Human iPSC-derived cells at day 7 of cardiomyocyte differentiation, non-targeting siRNA control (1 to 462 of 2314)

Human induced pluripotent stem cells were driven toward heart muscle cells in culture and harvested on day 7 of the differentiation protocol. These cells had been transfected with a non-targeting siRNA, the standard control in gene knockdown experiments, so they stand in for unperturbed differentiating cells. Whole cells were lysed in detergent and digested, and the proteins were measured by label-free data-independent acquisition mass spectrometry.

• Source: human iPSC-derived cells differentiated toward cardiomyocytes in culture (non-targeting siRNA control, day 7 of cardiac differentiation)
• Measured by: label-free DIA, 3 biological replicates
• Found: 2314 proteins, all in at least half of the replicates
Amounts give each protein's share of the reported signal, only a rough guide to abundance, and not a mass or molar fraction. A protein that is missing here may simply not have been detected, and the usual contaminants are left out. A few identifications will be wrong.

rank	symbol	amount (ppm)
1	ACTB/ACTG1	42000
2	GAPDH	21000
3	H1-5	19000
4	UBB/UBC/RPS27A/…	19000
5	H1-4/H1-2	19000
6	EEF1A2	18000
7	HSP90AB1	17000
8	H4C1	15000
9	PFN1	12000
10	PKM	12000
11	EEF1A1/EEF1A1P5	11000
12	TUBA1A	11000
13	TUBB	10000
14	HNRNPA2B1	8900
15	TUBB4A/TUBB/TUBB4B/…	8000
16	HNRNPA1	7900
17	KRT8	7500
18	VIM	6800
19	HNRNPK	6300
20	LDHB	5800
21	PRDX1	5800
22	HSPA8	5600
23	KRT18	5400
24	RPL27A	5300
25	RPL4	5000
26	RAN	4900
27	RPS8	4700
28	ACTC1	4500
29	PPIA	4300
30	HSPE1	4300
31	RPL18	4200
32	RACK1	4100
33	SET	4100
34	HSPA5	4100
35	RPLP2	4000
36	YWHAZ	3900
37	KRT19	3800
38	EEF2	3800
39	HNRNPD	3800
40	RPL22	3700
41	RPL7	3600
42	RPS3	3500
43	RPL7A	3500
44	HSP90B1	3500
45	CFL1	3300
46	ATP5F1A	3300
47	STMN1	3300
48	ATP5F1B	3200
49	GSTP1	3200
50	HNRNPU	3000
51	RPL6	3000
52	NPM1	3000
53	ALDOA	3000
54	EIF4A1	2900
55	TXN	2800
56	NONO	2800
57	HNRNPC	2800
58	HSP90AA1	2800
59	RPL27	2800
60	RPL13A	2800
61	RPSA	2700
62	RPS14	2700
63	PDIA3	2700
64	HNRNPA3	2700
65	YWHAE	2500
66	HSPD1	2400
67	HMGB1	2400
68	ENO1	2400
69	PRDX6	2300
70	HNRNPM	2300
71	MYL4	2300
72	SERPINH1	2200
73	CRABP1	2200
74	CCT8	2200
75	RPL23A	2200
76	RPS25	2100
77	IGF2BP1	2100
78	SRSF1	2100
79	ANP32A	2100
80	SUB1	2100
81	UBA1	2100
82	RPL13	2100
83	NCL	2000
84	SFPQ	2000
85	PGK1	2000
86	PRDX2	2000
87	MYH6	2000
88	CALR	1900
89	VCP	1900
90	TUBA4A	1900
91	ATP5MG	1900
92	SLC25A3	1900
93	RAB35	1900
94	MATR3	1900
95	FUS	1900
96	NASP	1800
97	AHCY	1800
98	RPS19	1800
99	CALM1/CALM2/CALM3	1800
100	EEF1G	1800
101	H2BC12/H2BC11/H2BC17/…	1700
102	HNRNPDL	1700
103	IDH1	1700
104	RPS7	1700
105	RPS18	1700
106	TUBB2A/TUBB2B	1700
107	FN1	1600
108	ILF3	1600
109	DPYSL3	1600
110	RPL15	1600
111	TPI1	1600
112	XRCC6	1600
113	RCC2	1600
114	PRMT1	1600
115	RPL17	1600
116	ST13	1600
117	FASN	1600
118	RPS13	1600
119	PDIA6	1600
120	S100A11	1500
121	MDH1	1500
122	PHGDH	1500
123	TPM1	1500
124	RPS6	1500
125	HSPA9	1500
126	RPL12	1500
127	DHX9	1500
128	CCT3	1500
129	NACA	1500
130	HMGB2	1500
131	PTMA	1400
132	LIN28A	1400
133	PGD	1400
134	FLNA	1400
135	HMGA1	1400
136	CANX	1400
137	FUBP1	1300
138	BSG	1300
139	FSCN1	1300
140	RPS2	1300
141	RTN4	1300
142	CRABP2	1300
143	RPLP0	1200
144	ANXA2	1200
145	ANXA6	1200
146	MYL6	1200
147	AHNAK	1200
148	XRCC5	1200
149	PFN2	1200
150	RPS15A	1200
151	SUMO2	1200
152	SOD1	1200
153	CKB	1200
154	ADH5	1200
155	PAICS	1200
156	SSB	1200
157	RPS16	1200
158	RPL14	1200
159	APEX1	1200
160	PPIB	1200
161	RPS9	1200
162	VDAC2	1200
163	STIP1	1200
164	CCT2	1100
165	APOE	1100
166	GANAB	1100
167	YWHAH	1100
168	PTMS	1100
169	ANXA5	1100
170	MYL9	1100
171	ILF2	1100
172	CLTC	1100
173	TRIM28	1100
174	MACROH2A1	1100
175	HMGB3	1100
176	NHERF1	1100
177	FBL	1100
178	PRDX4	1100
179	CTSD	1100
180	LAMP1	1100
181	SPTAN1	1100
182	WDR1	1000
183	CCT4	1000
184	RPS4X	1000
185	PARP1	1000
186	PGAM1	1000
187	PDIA4	1000
188	ATIC	1000
189	SNRNP70	1000
190	HNRNPA0	1000
191	SEPTIN9	1000
192	RPS17	1000
193	RANBP1	1000
194	YWHAQ	1000
195	KHDRBS1	1000
196	RPS28	990
197	SLC2A3	990
198	CCT7	980
199	NEDD8	970
200	RPS3A	970
201	GOT2	970
202	PODXL	970
203	CNDP2	960
204	CAPZB	960
205	H1-10	950
206	TPM4	940
207	CCT5	940
208	TKT	940
209	LMNB1	940
210	ERP29	930
211	HNRNPR	920
212	CSE1L	920
213	COX4I1	920
214	MYH10	900
215	EEF1D	900
216	EIF4A3	900
217	KPNB1	900
218	GSTO1	900
219	UBE2N	900
220	PHB1	900
221	RPL26	890
222	ATP1A1	880
223	MDH2	880
224	CLU	880
225	ARHGDIA	870
226	PCBP1	870
227	YWHAG	870
228	PRKDC	870
229	UGDH	860
230	PARK7	860
231	LDHA	850
232	VAT1	840
233	GNA13	840
234	YWHAB	840
235	TCP1	830
236	TAGLN	820
237	PA2G4	820
238	P4HB	810
239	ELAVL1	810
240	RPS21	810
241	CALU	810
242	YBX1	810
243	UBE2V1/UBE2V2	800
244	KHSRP	800
245	HYOU1	800
246	PTBP1	800
247	NES	800
248	CBX5	800
249	MYH9	780
250	RPL38	780
251	LAMB1	780
252	PEBP1	770
253	RBBP4	770
254	HDGF	770
255	RPL24	770
256	ACP1	760
257	ISYNA1	760
258	VCL	760
259	VDAC1	760
260	SRSF7	760
261	CAND1	750
262	TALDO1	740
263	LRRC59	740
264	NME1	740
265	PSME2	740
266	DDX5	740
267	RPL5	740
268	CS	740
269	GDI2	730
270	LAMA1	730
271	PSAT1	730
272	MARCKS	720
273	RBMX	720
274	HSPA4	720
275	PSMA7	720
276	MCM2	720
277	CKAP4	710
278	MACROH2A2	710
279	UCHL1	710
280	ACLY	700
281	CD63	700
282	CCT6A	690
283	CBX3	690
284	LRPPRC	680
285	CAP1	680
286	LASP1	680
287	HMGCS1	680
288	RPL9	680
289	CACYBP	680
290	RPL23	680
291	PSMA3	680
292	BANF1	670
293	TMPO	670
294	MYL12B/MYL12A	670
295	SRSF2	670
296	ARF5	660
297	PPP2R1A	660
298	DDX39A/DDX39B	660
299	SKP1	650
300	PRKCSH	650
301	DYNC1H1	650
302	PABPC1	650
303	HNRNPH3	650
304	S100A13	640
305	SRSF9	640
306	MCM5	640
307	CALD1	640
308	ANP32E	640
309	MTHFD1	640
310	SND1	640
311	ATP1B1	630
312	HNRNPL	630
313	ACTR2	630
314	HSPA1A/HSPA1B	630
315	PSMB1	630
316	ACOT7	630
317	PCBP2	610
318	KPNA2	600
319	FLNC	600
320	TRAP1	600
321	RPL28	600
322	RPL3	600
323	RAB11B	600
324	SERPINB9	600
325	SSR1	590
326	NOP58	590
327	SEPTIN7	590
328	RPN1	590
329	BZW1	590
330	API5	580
331	TBCA	580
332	SRRM2	580
333	FKBP1A	580
334	UBA2	570
335	DPYSL2	570
336	UBE2K	570
337	TUFM	570
338	PSMB6	560
339	ACTN4	560
340	SNRPF	560
341	ABCF1	560
342	BUB3	560
343	OLA1	550
344	RPN2	550
345	SRSF3	550
346	HNRNPAB	550
347	DDX3X	550
348	GNAI2	550
349	NUDT21	550
350	PGLS	550
351	HNRNPH1	540
352	SF3B3	540
353	SNRPA1	540
354	DDX17	540
355	RPS27	540
356	VDAC3	530
357	ATP2A2	530
358	SRP14	530
359	SF3B2	530
360	TPM2	530
361	RTCB	530
362	NPEPPS	530
363	PSMA6	520
364	DSTN	520
365	HSD17B4	520
366	RAP1B	520
367	LCP1/PLS3	520
368	SLC25A24	520
369	MAT2A	510
370	UGP2	510
371	PHB2	510
372	MSH6	510
373	ARF4	510
374	HACD3	510
375	LAMC1	500
376	FEN1	500
377	CLIC1	500
378	DBN1	500
379	PSMC5	500
380	CUTA	500
381	COL18A1	500
382	NEXN	500
383	RPS24	500
384	QKI	490
385	COX5B	490
386	ETFB	490
387	EEF1B2	490
388	RAB1A	490
389	THRAP3	490
390	EWSR1	490
391	EIF6	480
392	PCNA	480
393	PSMA1	480
394	SERBP1	480
395	HNRNPUL2	480
396	SUPT16H	480
397	MCM6	480
398	RAB7A	470
399	DEK	470
400	MAP4	470
401	PSIP1	470
402	SEC61B	470
403	CLIC4	470
404	CSTB	470
405	ARPC4	470
406	ATP5ME	460
407	PSMC2	460
408	ALDH7A1	460
409	MYL7	460
410	DAD1	460
411	ACAT2	460
412	PSMD14	460
413	SF3B1	460
414	GNB2	460
415	INTS3	460
416	PSMC3	460
417	SRSF5	450
418	PSMB7	450
419	RCN2	450
420	TUBB3/TUBB6	450
421	GLRX3	450
422	PSMA2	450
423	CNN3	440
424	TARDBP	440
425	MSN	440
426	ACTN1	440
427	FKBP4	440
428	NUDC	440
429	STT3A	440
430	SYNCRIP	430
431	HNRNPF	430
432	ELOB	430
433	COPB2	430
434	RUVBL1	430
435	PLS3	430
436	RAD23B	420
437	SNRNP40	420
438	NID1	420
439	RPS10	420
440	PSMD3	420
441	ALDH2	420
442	TUBB6	420
443	ATP5F1C	420
444	LSM2	420
445	GTF2I	420
446	C1QBP	420
447	CAPZA1	410
448	RAB5A/RAB5C/RAB5B	410
449	SLIRP	410
450	ATP5PD	410
451	FKBP10	410
452	CPSF6	410
453	PRDX3	410
454	LMNB2	410
455	H3-7	410
456	MYH7B/MYH6	410
457	MARCKSL1	410
458	MCM3	410
459	BCLAF1	400
460	HSPB1	400
461	CIRBP	400
462	MAGOH/MAGOHB	400

The most abundant proteins are the general machinery of a growing cell: cytoplasmic actin, tubulins, glycolytic enzymes such as GAPDH and PKM, histones, ribosomal proteins and hnRNPs. Cardiac alpha-actin (ACTC1) already ranks among the top few dozen, a sign that the cardiac program has started. The simple-epithelial keratins KRT8, KRT18 and KRT19 are also prominent, which fits a culture still early in differentiation and not yet made up of mature cardiomyocytes.